**mrps36 Mitochondrial ribosomal protein S36, Danio rerio [A8WHV7]**

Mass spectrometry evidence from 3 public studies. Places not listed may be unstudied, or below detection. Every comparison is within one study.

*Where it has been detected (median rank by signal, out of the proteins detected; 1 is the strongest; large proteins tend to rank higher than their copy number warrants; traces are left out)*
  ventricle; rank 450 of 5000 (1 study)
  atrium; rank 580 of 5300 (1 study)
  eye; rank 1800 of 2700 (1 study)
  larval trunk; rank 3800 of 5700 (1 study)